## Francisella tularensis gltX Glutamate--tRNA ligase [A0Q4G6]

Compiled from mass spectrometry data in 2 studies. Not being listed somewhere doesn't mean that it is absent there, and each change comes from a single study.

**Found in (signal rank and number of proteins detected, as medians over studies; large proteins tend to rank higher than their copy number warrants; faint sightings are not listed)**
* cultured cells — no. 240 of 1300 (1 study)

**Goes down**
* membrane-enriched fraction of Francisella tularensis subsp. novicida U112 cultures; lpxD1 null mutant vs wild type, both at 18 °C: 2.6-fold (n=3)
* membrane-enriched fraction of Francisella tularensis subsp. novicida U112 cultures; lpxD1 null mutant vs wild type, both at 25 °C: 1.8-fold (n=3)